**Tle6 knockout versus heterozygous mouse germinal vesicle oocytes**

Germinal vesicle oocytes from mice lacking Tle6 were compared with oocytes from heterozygous mice. TLE6 is a component of the subcortical maternal complex, whose proteins form the cytoplasmic lattices that store maternal proteins in the egg. Mutations in this complex cause arrest of early embryos.

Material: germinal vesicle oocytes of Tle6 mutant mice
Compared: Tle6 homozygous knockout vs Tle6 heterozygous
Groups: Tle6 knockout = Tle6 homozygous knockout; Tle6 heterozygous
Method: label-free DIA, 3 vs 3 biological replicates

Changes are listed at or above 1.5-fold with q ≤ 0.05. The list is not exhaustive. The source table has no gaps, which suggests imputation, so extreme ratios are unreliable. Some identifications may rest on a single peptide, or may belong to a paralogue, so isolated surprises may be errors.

Of 3569 proteins tested, none was higher and 6 lower in “Tle6 knockout” than in “Tle6 heterozygous”.

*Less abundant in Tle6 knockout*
Tle6 (Transducin-like enhancer protein 6): 51-fold, 3/3 agree, q=0.0002; Zbed3 (Zinc finger BED domain-containing protein 3): 11-fold, 3/3 agree, q=0.002; Nlrp5 (NACHT, LRR and PYD domains-containing protein 5): 10-fold, 3/3 agree, q=0.0002; Ooep (Oocyte-expressed protein homolog): 8.2-fold, 3/3 agree, q=0.0002; Nlrp4b (NACHT, LRR and PYD domains-containing protein 4B): 4.6-fold, 3/3 agree, q=0.004; Nlrp4f (NACHT, LRR and PYD domains-containing protein 4F): 4.6-fold, 3/3 agree, q=0.0002.

Apart from Tle6 itself, proteins that fall include its subcortical maternal complex partners Ooep and Nlrp5, together with Zbed3 and the related Nlrp4b and Nlrp4f, consistent with the complex being destabilised when one member is missing. Controls are heterozygous oocytes, not wild type.